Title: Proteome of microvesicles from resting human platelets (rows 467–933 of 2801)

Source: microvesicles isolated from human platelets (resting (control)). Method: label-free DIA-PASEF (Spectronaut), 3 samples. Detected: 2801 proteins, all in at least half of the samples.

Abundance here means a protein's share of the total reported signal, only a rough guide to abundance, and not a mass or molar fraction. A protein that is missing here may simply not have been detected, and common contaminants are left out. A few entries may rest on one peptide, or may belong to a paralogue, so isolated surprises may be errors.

Biliverdin reductase A (BLVRA): 0.027%; Transforming protein RhoA (RHOA): 0.027%; Immunoglobulin kappa variable 3-15 (IGKV3-15): 0.027%; Ubiquitin carboxyl-terminal hydrolase 5 (USP5): 0.027%; Hippocalcin-like protein 1 (HPCAL1): 0.026%; Hexokinase-1 (HK1): 0.026%; Vitamin K-dependent protein S (PROS1): 0.026%; WAS/WASL-interacting protein family member 1 (WIPF1): 0.026%; Fumarylacetoacetase (FAH): 0.026%; Guanylate cyclase soluble subunit alpha-1 (GUCY1A1): 0.026%; Ras-related protein Rab-32 (RAB32): 0.026%; Solute carrier family 2, facilitated glucose transporter member 1 (SLC2A1): 0.026%; Programmed cell death protein 5 (PDCD5): 0.026%; Torsin-4A (TOR4A): 0.026%; Phosphoglycerate kinase 2 (PGK2): 0.026%; Histone acetyltransferase p300 (EP300): 0.026%; Docking protein 3 (DOK3): 0.026%; Ammonium transporter Rh type A (RHAG): 0.026%; T-complex protein 1 subunit eta (CCT7): 0.026%; Neutral alpha-glucosidase AB (GANAB): 0.025%; Heat shock protein 75 kDa, mitochondrial (TRAP1): 0.025%; Cytokine receptor-like factor 3 (CRLF3): 0.025%; Tyrosine-protein phosphatase non-receptor type 12 (PTPN12): 0.025%; Disheveled-associated activator of morphogenesis 1 (DAAM1): 0.025%; Guanine nucleotide-binding protein G(z) subunit alpha (GNAZ): 0.025%.
Testis-specific serine/threonine-protein kinase 4 (TSSK4): 0.025%; Profilin-3 (PFN3): 0.025%; Poly(rC)-binding protein 2 (PCBP2): 0.025%; Rho GTPase-activating protein 4 (ARHGAP4): 0.024%; Rho-associated protein kinase 2 (ROCK2): 0.024%; Flotillin-1 (FLOT1): 0.024%; Aflatoxin B1 aldehyde reductase member 2 (AKR7A2): 0.024%; 2,4-dienoyl-CoA reductase [(3E)-enoyl-CoA-producing], mitochondrial (DECR1): 0.024%; C4b-binding protein alpha chain (C4BPA): 0.024%; Protein 4.2 (EPB42): 0.024%; Calcium/calmodulin-dependent protein kinase type 1 (CAMK1): 0.024%; Alcohol dehydrogenase class-3 (ADH5): 0.024%; Chromatin-remodeling ATPase INO80 (INO80): 0.024%; Parkinson disease protein 7 (PARK7): 0.024%; Thioredoxin-like protein 1 (TXNL1): 0.024%; C-1-tetrahydrofolate synthase, cytoplasmic (MTHFD1): 0.024%; E3 ubiquitin-protein ligase RNF168 (RNF168): 0.024%; Hydroxyacyl-coenzyme A dehydrogenase, mitochondrial (HADH): 0.023%; Leucine-rich alpha-2-glycoprotein (LRG1): 0.023%; Neutrophil defensin 1 (DEFA1/DEFA3): 0.023%; Peroxiredoxin-4 (PRDX4): 0.023%; Dynactin subunit 2 (DCTN2): 0.023%; Prostaglandin E synthase 3 (PTGES3): 0.023%; Twinfilin-2 (TWF2): 0.023%; Importin subunit beta-1 (KPNB1): 0.023%.
Spectrin alpha chain, erythrocytic 1 (SPTA1): 0.023%; Translocator protein (TSPO): 0.023%; Cytochrome c oxidase subunit 4 isoform 1, mitochondrial (COX4I1): 0.023%; Rab GDP dissociation inhibitor alpha (GDI1): 0.023%; Mesencephalic astrocyte-derived neurotrophic factor (MANF): 0.023%; Docking protein 2 (DOK2): 0.023%; Glycogen phosphorylase, liver form (PYGL): 0.023%; 26S proteasome regulatory subunit 6A (PSMC3): 0.023%; Vesicle-associated membrane protein 8 (VAMP8): 0.023%; Programmed cell death 6-interacting protein (PDCD6IP): 0.023%; Desmoplakin (DSP): 0.023%; Protein NipSnap homolog 3A (NIPSNAP3A): 0.023%; Phosphopentomutase (PGM2): 0.023%; Aspartate--tRNA ligase, cytoplasmic (DARS1): 0.023%; MICOS complex subunit MIC60 (IMMT): 0.023%; Coactosin-like protein (COTL1): 0.023%; CD99 antigen (CD99): 0.023%; Arf-GAP with SH3 domain, ANK repeat and PH domain-containing protein 1 (ASAP1): 0.023%; Protein XRP2 (RP2): 0.023%; Glutathione S-transferase kappa 1 (GSTK1): 0.023%; E3 ubiquitin-protein ligase TRIM58 (TRIM58): 0.022%; Serpin B6 (SERPINB6): 0.022%; Platelet-activating factor acetylhydrolase IB subunit beta (PAFAH1B1): 0.022%; Ras-related C3 botulinum toxin substrate 1 (RAC1): 0.022%; Coatomer subunit beta' (COPB2): 0.022%.
Protein kinase C alpha type (PRKCA): 0.022%; T-complex protein 1 subunit delta (CCT4): 0.022%; Protein unc-45 homolog A (UNC45A): 0.022%; ATP synthase F(1) complex subunit gamma, mitochondrial (ATP5F1C): 0.022%; Protein 4.1 (EPB41): 0.022%; Threonine--tRNA ligase 1, cytoplasmic (TARS1): 0.022%; Plectin (PLEC): 0.022%; Complement factor H (CFH): 0.022%; Interleukin-1 receptor accessory protein (IL1RAP): 0.022%; T-complex protein 1 subunit gamma (CCT3): 0.022%; Signal peptidase complex subunit 2 (SPCS2): 0.022%; Leucine-rich repeat-containing protein 59 (LRRC59): 0.022%; Dual specificity protein phosphatase 3 (DUSP3): 0.021%; Isocitrate dehydrogenase [NADP] cytoplasmic (IDH1): 0.021%; Proliferation-associated protein 2G4 (PA2G4): 0.021%; Nidogen-1 (NID1): 0.021%; UDP-glucose:glycoprotein glucosyltransferase 1 (UGGT1): 0.021%; ATP synthase F(0) complex subunit e, mitochondrial (ATP5ME): 0.021%; Tyrosine--tRNA ligase, cytoplasmic (YARS1): 0.021%; WW domain-binding protein 2 (WBP2): 0.021%; Carnitine O-palmitoyltransferase 1, liver isoform (CPT1A): 0.021%; BH3-interacting domain death agonist (BID): 0.021%; Elongation factor Tu, mitochondrial (TUFM): 0.021%; Heparin cofactor 2 (SERPIND1): 0.021%; Immunoglobulin heavy variable 3-49 (IGHV3-49): 0.021%.
Cullin-associated NEDD8-dissociated protein 1 (CAND1): 0.021%; Plasminogen activator inhibitor 1 (SERPINE1): 0.021%; Apolipoprotein C-III (APOC3): 0.021%; Calcium uniporter protein, mitochondrial (MCU): 0.021%; Erbin (ERBIN): 0.021%; Unconventional myosin-Ig (MYO1G): 0.021%; Signal transducer and activator of transcription 3 (STAT3): 0.021%; Cytochrome c1, heme protein, mitochondrial (CYC1): 0.021%; Protein canopy homolog 2 (CNPY2): 0.021%; Nexilin (NEXN): 0.021%; Very long-chain specific acyl-CoA dehydrogenase, mitochondrial (ACADVL): 0.021%; Clathrin interactor 1 (CLINT1): 0.021%; NSFL1 cofactor p47 (NSFL1C): 0.02%; Gamma-soluble NSF attachment protein (NAPG): 0.02%; Mothers against decapentaplegic homolog 2 (SMAD2): 0.02%; Ubiquitin recognition factor in ER-associated degradation protein 1 (UFD1): 0.02%; Choline/ethanolaminephosphotransferase 1 (CEPT1): 0.02%; Dolichyl-diphosphooligosaccharide--protein glycosyltransferase subunit 2 (RPN2): 0.02%; Serine/threonine-protein phosphatase 2B catalytic subunit beta isoform (PPP3CB): 0.02%; Cytochrome c oxidase subunit 7A2, mitochondrial (COX7A2): 0.02%; Arf-GAP with Rho-GAP domain, ANK repeat and PH domain-containing protein 1 (ARAP1): 0.02%; NADH-cytochrome b5 reductase 1 (CYB5R1): 0.02%; CD2-associated protein (CD2AP): 0.02%; Coatomer subunit delta (ARCN1): 0.02%; Mitogen-activated protein kinase 1 (MAPK1): 0.02%.
Nck-associated protein 1-like (NCKAP1L): 0.02%; Uncharacterized protein C1orf198 (C1orf198): 0.02%; GTP-binding nuclear protein Ran (RAN): 0.02%; Cytochrome b-c1 complex subunit Rieske, mitochondrial (UQCRFS1): 0.019%; Basigin (BSG): 0.019%; Ubiquitin-protein ligase E3C (UBE3C): 0.019%; Tyrosine-protein kinase Lyn (LYN): 0.019%; NAD-dependent malic enzyme, mitochondrial (ME2): 0.019%; SH3 domain-binding glutamic acid-rich-like protein 2 (SH3BGRL2): 0.019%; Septin-6 (SEPTIN6): 0.019%; Src kinase-associated phosphoprotein 2 (SKAP2): 0.019%; UMP-CMP kinase (CMPK1): 0.019%; Proteasome subunit beta type-8 (PSMB8): 0.019%; Serum paraoxonase/arylesterase 1 (PON1): 0.019%; 2-oxoglutarate dehydrogenase complex component E1 (OGDH): 0.019%; Glucosidase 2 subunit beta (PRKCSH): 0.019%; Eukaryotic translation initiation factor 4B (EIF4B): 0.019%; Glycerol-3-phosphate dehydrogenase, mitochondrial (GPD2): 0.019%; Chloride intracellular channel protein 4 (CLIC4): 0.019%; Ras-related protein Rab-1A (RAB1A): 0.019%; Prothrombin (F2): 0.019%; Glia maturation factor gamma (GMFG): 0.019%; Mechanosensitive cation channel TMEM63A (TMEM63A): 0.019%; Immunoglobulin kappa variable 3-11 (IGKV3-11): 0.019%; Serine/threonine-protein kinase TAO1 (TAOK1): 0.019%.
Putative heat shock protein HSP 90-beta 2 (HSP90AB2P): 0.019%; Phospholipid-transporting ATPase IA (ATP8A1): 0.019%; Guanylate cyclase soluble subunit beta-1 (GUCY1B1): 0.019%; PDZ and LIM domain protein 5 (PDLIM5): 0.019%; Adenosylhomocysteinase (AHCY): 0.019%; Cell cycle control protein 50A (TMEM30A): 0.019%; S-formylglutathione hydrolase (ESD): 0.019%; Guanidinoacetate N-methyltransferase (GAMT): 0.018%; Sideroflexin-3 (SFXN3): 0.018%; CD226 antigen (CD226): 0.018%; Dihydropyrimidinase-related protein 2 (DPYSL2): 0.018%; 26S proteasome regulatory subunit 7 (PSMC2): 0.018%; Dynein light chain 1, cytoplasmic (DYNLL1): 0.018%; NHL repeat-containing protein 2 (NHLRC2): 0.018%; Spectrin beta chain, erythrocytic (SPTB): 0.018%; Proteasome subunit alpha type-1 (PSMA1): 0.018%; D-dopachrome decarboxylase (DDT): 0.018%; Copine-1 (CPNE1): 0.018%; Dynamin-like GTPase OPA1, mitochondrial (OPA1): 0.018%; Serine/threonine-protein kinase TAO3 (TAOK3): 0.018%; Ras-related protein Rab-2A (RAB2A): 0.018%; Cytochrome c oxidase subunit 2 (MT-CO2): 0.018%; Eukaryotic translation initiation factor 5A-1 (EIF5A): 0.018%; Kinesin-1 heavy chain (KIF5B): 0.018%; AP-1 complex subunit mu-1 (AP1M1): 0.018%.
Serpin B8 (SERPINB8): 0.018%; Junctional adhesion molecule C (JAM3): 0.018%; Cytoskeleton-associated protein 5 (CKAP5): 0.018%; N-acylglucosamine 2-epimerase (RENBP): 0.018%; Cytosolic acyl coenzyme A thioester hydrolase (ACOT7): 0.018%; AP-1 complex subunit gamma-1 (AP1G1): 0.018%; Dual adapter for phosphotyrosine and 3-phosphotyrosine and 3-phosphoinositide (DAPP1): 0.018%; V-type proton ATPase subunit B, brain isoform (ATP6V1B2): 0.017%; NADH dehydrogenase [ubiquinone] iron-sulfur protein 2, mitochondrial (NDUFS2): 0.017%; Electron transfer flavoprotein subunit beta (ETFB): 0.017%; Ubiquitin carboxyl-terminal hydrolase MINDY-1 (MINDY1): 0.017%; Polyadenylate-binding protein 1 (PABPC1): 0.017%; Kalirin (KALRN): 0.017%; TBC1 domain family member 13 (TBC1D13): 0.017%; Gamma-adducin (ADD3): 0.017%; T-complex protein 1 subunit beta (CCT2): 0.017%; Phosphatidate cytidylyltransferase 2 (CDS2): 0.017%; Cytohesin-3 (CYTH3): 0.017%; Signal peptide peptidase (HM13): 0.017%; Beta-1-syntrophin (SNTB1): 0.016%; Charged multivesicular body protein 6 (CHMP6): 0.016%; B-cell receptor-associated protein 31 (BCAP31): 0.016%; Prenylcysteine oxidase 1-like (PCYOX1L): 0.016%; Xaa-Pro dipeptidase (PEPD): 0.016%; Polypyrimidine tract-binding protein 1 (PTBP1): 0.016%.
NCK-interacting protein with SH3 domain (NCKIPSD): 0.016%; Major prion protein (PRNP): 0.016%; Thioredoxin-related transmembrane protein 1 (TMX1): 0.016%; Probable ATP-dependent RNA helicase DDX6 (DDX6): 0.016%; Carbonic anhydrase 1 (CA1): 0.016%; Coatomer subunit alpha (COPA): 0.016%; Complement C1r subcomponent (C1R): 0.016%; cGMP-inhibited 3',5'-cyclic phosphodiesterase 3A (PDE3A): 0.016%; ADP-ribosylation factor 6 (ARF6): 0.016%; Copper chaperone for superoxide dismutase (CCS): 0.016%; Retinol-binding protein 4 (RBP4): 0.016%; Cathepsin D (CTSD): 0.016%; Trifunctional enzyme subunit alpha, mitochondrial (HADHA): 0.016%; Nucleosome assembly protein 1-like 4 (NAP1L4): 0.016%; Alpha-adducin (ADD1): 0.016%; Tripeptidyl-peptidase 1 (TPP1): 0.016%; Cytochrome b-c1 complex subunit 2, mitochondrial (UQCRC2): 0.016%; Ras-related GTP-binding protein A (RRAGA): 0.016%; Large ribosomal subunit protein mL46 (MRPL46): 0.016%; Plastin-3 (PLS3): 0.016%; Golgi-resident adenosine 3',5'-bisphosphate 3'-phosphatase (BPNT2): 0.015%; Transmembrane emp24 domain-containing protein 10 (TMED10): 0.015%; Alpha-endosulfine (ENSA): 0.015%; Protein kinase C beta type (PRKCB): 0.015%; Transforming growth factor beta-1 proprotein (TGFB1): 0.015%.
Focal adhesion kinase 1 (PTK2): 0.015%; Immunoglobulin kappa variable 3-20 (IGKV3-20): 0.015%; Ras-related protein R-Ras (RRAS): 0.015%; 1-phosphatidylinositol 4,5-bisphosphate phosphodiesterase gamma-2 (PLCG2): 0.015%; Cytoplasmic aconitate hydratase (ACO1): 0.015%; Putative protein-lysine deacylase ABHD14B (ABHD14B): 0.015%; Medium-chain specific acyl-CoA dehydrogenase, mitochondrial (ACADM): 0.015%; Dynamin-3 (DNM3): 0.015%; SH2/SH3 adapter protein NCK1 (NCK1): 0.015%; Fatty acid synthase (FASN): 0.015%; CYFIP-related Rac1 interactor B (CYRIB): 0.015%; Cytochrome c oxidase subunit 1 (MT-CO1): 0.015%; Actin nucleation-promoting factor WAS (WAS): 0.015%; Elongation factor 1-beta (EEF1B2): 0.015%; AP-1 complex subunit beta-1 (AP1B1): 0.015%; Nuclear migration protein nudC (NUDC): 0.015%; Receptor-type tyrosine-protein phosphatase alpha (PTPRA): 0.015%; Dihydrolipoyllysine-residue succinyltransferase component of 2-oxoglutarate dehydrogenase complex, mitochondrial (DLST): 0.015%; Endothelial cell-selective adhesion molecule (ESAM): 0.015%; Proteasome subunit beta type-3 (PSMB3): 0.015%; Tight junction protein 2 (TJP2): 0.015%; 26S proteasome non-ATPase regulatory subunit 6 (PSMD6): 0.015%; STE20/SPS1-related proline-alanine-rich protein kinase (STK39): 0.015%; Farnesyl pyrophosphate synthase (FDPS): 0.015%; Ragulator complex protein LAMTOR3 (LAMTOR3): 0.015%.
Elongin-B (ELOB): 0.015%; RNA-binding protein 3 (RBM3): 0.015%; Transmembrane 9 superfamily member 2 (TM9SF2): 0.015%; Clathrin light chain A (CLTA): 0.015%; Vacuolar protein sorting-associated protein 4B (VPS4B): 0.015%; Protein AMBP (AMBP): 0.015%; Regulator of G-protein signaling 18 (RGS18): 0.015%; AP-2 complex subunit beta (AP2B1): 0.015%; 5'-AMP-activated protein kinase catalytic subunit alpha-1 (PRKAA1): 0.015%; Electron transfer flavoprotein subunit alpha, mitochondrial (ETFA): 0.014%; Cotranscriptional regulator ARB2A (ARB2A): 0.014%; Sulfotransferase 1A3 (SULT1A3/SULT1A4): 0.014%; Dol-P-Glc:Glc(2)Man(9)GlcNAc(2)-PP-Dol alpha-1,2-glucosyltransferase (ALG10): 0.014%; Serum amyloid P-component (APCS): 0.014%; Calcium-binding protein 39 (CAB39): 0.014%; Beta-centractin (ACTR1B): 0.014%; Aconitate hydratase, mitochondrial (ACO2): 0.014%; Membrane-associated progesterone receptor component 2 (PGRMC2): 0.014%; Non-selective voltage-gated ion channel VDAC2 (VDAC2): 0.014%; Phosphoribosyl pyrophosphate synthase-associated protein 2 (PRPSAP2): 0.014%; Proteasome subunit beta type-1 (PSMB1): 0.014%; Delta-aminolevulinic acid dehydratase (ALAD): 0.014%; Tapasin (TAPBP): 0.014%; Tubulin beta-6 chain (TUBB6): 0.014%; Putative hydroxypyruvate isomerase (HYI): 0.014%.
Endoplasmic reticulum resident protein 44 (ERP44): 0.014%; Protein lifeguard 3 (TMBIM1): 0.014%; Intermembrane lipid transfer protein VPS13A (VPS13A): 0.014%; Pyruvate dehydrogenase E1 component subunit beta, mitochondrial (PDHB): 0.014%; Ras-related protein Rap-2b (RAP2B): 0.014%; Glutaredoxin-3 (GLRX3): 0.014%; Protein tyrosine phosphatase type IVA 2 (PTP4A2): 0.014%; Ubiquitin-conjugating enzyme E2 K (UBE2K): 0.014%; GTP:AMP phosphotransferase AK3, mitochondrial (AK3): 0.014%; Ras-related protein Rab-37 (RAB37): 0.014%; Ras-related protein Rab-5B (RAB5B): 0.014%; Tandem C2 domains nuclear protein (TC2N): 0.014%; Complement component 1 Q subcomponent-binding protein, mitochondrial (C1QBP): 0.014%; C-type lectin domain family 1 member B (CLEC1B): 0.014%; Transcriptional activator protein Pur-alpha (PURA): 0.014%; 5'-AMP-activated protein kinase subunit gamma-1 (PRKAG1): 0.014%; Major vault protein (MVP): 0.014%; Signal transducer and activator of transcription 5B (STAT5B): 0.014%; von Willebrand factor A domain-containing protein 5A (VWA5A): 0.014%; Cytosol aminopeptidase (LAP3): 0.014%; Pleckstrin homology domain-containing family O member 2 (PLEKHO2): 0.014%; Immunoglobulin J chain (JCHAIN): 0.014%; Exocyst complex component 1 (EXOC1): 0.013%; NADH dehydrogenase [ubiquinone] flavoprotein 2, mitochondrial (NDUFV2): 0.013%; Ras-related protein Rap-2a (RAP2A): 0.013%.
Glyceraldehyde-3-phosphate dehydrogenase, testis-specific (GAPDHS): 0.013%; Trifunctional enzyme subunit beta, mitochondrial (HADHB): 0.013%; Epidermal growth factor receptor substrate 15 (EPS15): 0.013%; Transmembrane emp24 domain-containing protein 9 (TMED9): 0.013%; [Pyruvate dehydrogenase (acetyl-transferring)] kinase isozyme 1, mitochondrial (PDK1): 0.013%; Serine/threonine-protein kinase 4 (STK4): 0.013%; Ras-related protein Rab-6C (RAB6C): 0.013%; Dedicator of cytokinesis protein 8 (DOCK8): 0.013%; Inositol 1,4,5-triphosphate receptor associated 1 (IRAG1): 0.013%; Sodium/potassium-transporting ATPase subunit beta-3 (ATP1B3): 0.013%; Cytohesin-1 (CYTH1): 0.013%; Acetyl-CoA acetyltransferase, cytosolic (ACAT2): 0.013%; Protein S100-A6 (S100A6): 0.013%; Signal transducer and activator of transcription 5A (STAT5A): 0.013%; Eukaryotic translation initiation factor 1A, X-chromosomal (EIF1AX): 0.013%; sn-1-specific diacylglycerol lipase ABHD11 (ABHD11): 0.013%; T-complex protein 1 subunit epsilon (CCT5): 0.013%; Mitogen-activated protein kinase 14 (MAPK14): 0.013%; Complement C5 (C5): 0.013%; Immunoglobulin kappa variable 1-5 (IGKV1-5): 0.013%; Echinoderm microtubule-associated protein-like 2 (EML2): 0.013%; Ubiquitin-conjugating enzyme E2 N (UBE2N): 0.013%; Anoctamin-6 (ANO6): 0.012%; Vesicle-associated membrane protein 7 (VAMP7): 0.012%; Protein phosphatase 1 regulatory subunit 12A (PPP1R12A): 0.012%.
Protein kinase C delta type (PRKCD): 0.012%; Bifunctional purine biosynthesis protein ATIC (ATIC): 0.012%; Peptidyl-prolyl cis-trans isomerase FKBP2 (FKBP2): 0.012%; Tyrosine-protein phosphatase non-receptor type 11 (PTPN11): 0.012%; Triokinase/FMN cyclase (TKFC): 0.012%; Serine-threonine kinase receptor-associated protein (STRAP): 0.012%; Protein-L-isoaspartate(D-aspartate) O-methyltransferase (PCMT1): 0.012%; AP-2 complex subunit mu (AP2M1): 0.012%; Serine/threonine-protein kinase OSR1 (OXSR1): 0.012%; Plexin domain-containing protein 2 (PLXDC2): 0.012%; Fumarate hydratase, mitochondrial (FH): 0.012%; IST1 homolog (IST1): 0.012%; S-adenosylhomocysteine hydrolase-like protein 1 (AHCYL1): 0.012%; Peptidyl-prolyl cis-trans isomerase FKBP1A (FKBP1A): 0.012%; CDGSH iron-sulfur domain-containing protein 2 (CISD2): 0.012%; LRP chaperone MESD (MESD): 0.012%; Triple QxxK/R motif-containing protein (TRIQK): 0.012%; Proteasome subunit alpha type-7 (PSMA7): 0.012%; Alpha-2-antiplasmin (SERPINF2): 0.012%; Protein LZIC (LZIC): 0.012%; ADP-ribosylation factor-like protein 8A (ARL8A): 0.012%; Synaptosomal-associated protein 29 (SNAP29): 0.012%; Ras-related protein Rab-8B (RAB8B): 0.012%; UV excision repair protein RAD23 homolog B (RAD23B): 0.012%; Syntaxin-binding protein 3 (STXBP3): 0.012%.
1,4-alpha-glucan-branching enzyme (GBE1): 0.012%; Inter-alpha-trypsin inhibitor heavy chain H1 (ITIH1): 0.012%; Tubulin-folding cofactor B (TBCB): 0.012%; V-type proton ATPase catalytic subunit A (ATP6V1A): 0.012%; Proteasome subunit beta type-4 (PSMB4): 0.012%; Sulfide:quinone oxidoreductase, mitochondrial (SQOR): 0.012%; Fructosamine-3-kinase (FN3K): 0.012%; Uroporphyrinogen decarboxylase (UROD): 0.012%; 10 kDa heat shock protein, mitochondrial (HSPE1): 0.012%; Proteasome subunit alpha type-4 (PSMA4): 0.012%; TRAF2 and NCK-interacting protein kinase (TNIK): 0.012%; Cytoplasmic dynein 1 heavy chain 1 (DYNC1H1): 0.012%; Serine/threonine-protein phosphatase 2A catalytic subunit beta isoform (PPP2CB): 0.012%; Guanine nucleotide-binding protein G(I)/G(S)/G(O) subunit gamma-11 (GNG11): 0.012%; Mitogen-activated protein kinase kinase kinase kinase 4 (MAP4K4): 0.012%; Angiotensinogen (AGT): 0.012%; Myotrophin (MTPN): 0.012%; Ubiquitin-like protein NEDD8 (NEDD8): 0.012%; Sushi domain-containing protein 3 (SUSD3): 0.012%; Actin-binding protein WASF2 (WASF2): 0.012%; Tubulin--tyrosine ligase-like protein 12 (TTLL12): 0.012%; Complement decay-accelerating factor (CD55): 0.012%; Eukaryotic translation initiation factor 3 subunit B (EIF3B): 0.012%; Hematopoietic lineage cell-specific protein (HCLS1): 0.012%; Lysozyme C (LYZ): 0.012%.
3-mercaptopyruvate sulfurtransferase (MPST): 0.012%; Ras-related C3 botulinum toxin substrate 2 (RAC2): 0.012%; Prohibitin 1 (PHB1): 0.012%; Serine/threonine-protein phosphatase 2A 65 kDa regulatory subunit A alpha isoform (PPP2R1A): 0.012%; Sorting nexin-2 (SNX2): 0.012%; Afamin (AFM): 0.012%; ATP synthase F(1) complex subunit delta, mitochondrial (ATP5F1D): 0.012%; Syntaxin-7 (STX7): 0.012%; Caspase-6 (CASP6): 0.012%; Neurabin-2 (PPP1R9B): 0.012%; Perilipin-3 (PLIN3): 0.012%; Glyoxylate reductase/hydroxypyruvate reductase (GRHPR): 0.012%; Staphylococcal nuclease domain-containing protein 1 (SND1): 0.011%; Small ubiquitin-related modifier 3 (SUMO3): 0.011%; Heat shock 70 kDa protein 4 (HSPA4): 0.011%; Regulator of cell cycle RGCC (RGCC): 0.011%; Dynactin subunit 1 (DCTN1): 0.011%; Lactoylglutathione lyase (GLO1): 0.011%; Copine-3 (CPNE3): 0.011%; (E3-independent) E2 ubiquitin-conjugating enzyme (UBE2O): 0.011%; Septin-5 (SEPTIN5): 0.011%; Keratin, type I cytoskeletal 19 (KRT19): 0.011%; Filamin-C (FLNC): 0.011%; Syntaxin-4 (STX4): 0.011%; Leucine-rich repeat-containing protein 57 (LRRC57): 0.011%.
Fermitin family homolog 1 (FERMT1): 0.011%; Calumenin (CALU): 0.011%; Inositol 1,4,5-trisphosphate-gated calcium channel ITPR1 (ITPR1): 0.011%; Myotubularin-related protein 12 (MTMR12): 0.011%; Immunoglobulin heavy variable 3-7 (IGHV3-7): 0.011%; DENN domain-containing protein 3 (DENND3): 0.011%; Basic salivary proline-rich protein 2 (PRB2/PRB1): 0.011%; Intercellular adhesion molecule 2 (ICAM2): 0.011%; Guanine nucleotide-binding protein subunit beta-5 (GNB5): 0.011%; Phosphatidylinositol 5-phosphate 4-kinase type-2 beta (PIP4K2B): 0.011%; Putative heat shock protein HSP 90-beta 4 (HSP90AB4P): 0.011%; Ephrin type-B receptor 2 (EPHB2): 0.011%; Protein NipSnap homolog 3B (NIPSNAP3B): 0.011%; Translocon-associated protein subunit delta (SSR4): 0.011%; Epidermal growth factor receptor substrate 15-like 1 (EPS15L1): 0.011%; Testis development-related protein (TDRP): 0.011%; Very-long-chain (3R)-3-hydroxyacyl-CoA dehydratase 4 (HACD4): 0.011%; Protein transport protein Sec23A (SEC23A): 0.011%; Glutathione synthetase (GSS): 0.011%; Trifunctional purine biosynthetic protein adenosine-3 (GART): 0.011%; Synaptic vesicle membrane protein VAT-1 homolog (VAT1): 0.011%; Pancreatic adenocarcinoma up-regulated factor (ZG16B): 0.011%; Glyoxalase domain-containing protein 4 (GLOD4): 0.011%; Succinate dehydrogenase [ubiquinone] iron-sulfur subunit, mitochondrial (SDHB): 0.011%; 26S proteasome non-ATPase regulatory subunit 2 (PSMD2): 0.011%.
Vesicle-trafficking protein SEC22b (SEC22B): 0.011%; Carbonic anhydrase 13 (CA13): 0.011%; Importin-5 (IPO5): 0.011%; CKLF-like MARVEL transmembrane domain-containing protein 5 (CMTM5): 0.011%; Aspartate aminotransferase, mitochondrial (GOT2): 0.011%; Protein CDV3 homolog (CDV3): 0.011%; Actin-related protein 2/3 complex subunit 5-like protein (ARPC5L): 0.011%; 26S proteasome non-ATPase regulatory subunit 8 (PSMD8): 0.011%; Unconventional myosin-XVIIIa (MYO18A): 0.011%; Vesicular integral-membrane protein VIP36 (LMAN2): 0.011%; Eukaryotic translation initiation factor 4 gamma 1 (EIF4G1): 0.01%; BRO1 domain-containing protein BROX (BROX): 0.01%; Thioredoxin domain-containing protein 17 (TXNDC17): 0.01%; Ribosomal protein S6 kinase alpha-3 (RPS6KA3): 0.01%; Casein kinase II subunit alpha (CSNK2A1): 0.01%; ADP-ribosylation factor-like protein 8B (ARL8B): 0.01%; Probable non-functional immunoglobulin kappa variable 2D-24 (IGKV2D-24/IGKV2-24): 0.01%; Asparagine--tRNA ligase, cytoplasmic (NARS1): 0.01%; Protein MTSS 1 (MTSS1): 0.01%; Neurobeachin-like protein 2 (NBEAL2): 0.01%; Alpha-centractin (ACTR1A): 0.01%; Acyl-CoA-binding protein (DBI): 0.01%; Dihydrolipoyl dehydrogenase, mitochondrial (DLD): 0.01%; Microtubule-actin cross-linking factor 1, isoforms 1/2/3/4/5 (MACF1): 0.01%; Phosphopantothenate--cysteine ligase (PPCS): 0.01%.
Serine/threonine-protein kinase 38 (STK38): 0.01%; Dynamin-1 (DNM1): 0.01%; RuvB-like 1 (RUVBL1): 0.01%; Very-long-chain 3-oxoacyl-CoA reductase (HSD17B12): 0.01%; ATP-binding cassette sub-family C member 4 (ABCC4): 0.01%; General vesicular transport factor p115 (USO1): 0.01%; Rap1 GTPase-activating protein 2 (RAP1GAP2): 0.01%; Beta-galactosidase (GLB1): 0.01%; Low molecular weight phosphotyrosine protein phosphatase (ACP1): 0.01%; PDZ domain-containing protein GIPC3 (GIPC3): 0.01%; cAMP-dependent protein kinase type II-beta regulatory subunit (PRKAR2B): 0.01%; Toll-interacting protein (TOLLIP): 0.01%; Complement component C9 (C9): 0.01%; Glutamate dehydrogenase 1, mitochondrial (GLUD1): 0.01%; Serine/threonine-protein kinase MRCK beta (CDC42BPB): 0.01%; Ubiquitin-conjugating enzyme E2 Z (UBE2Z): 0.01%; Alpha-actinin-2 (ACTN2): 0.01%.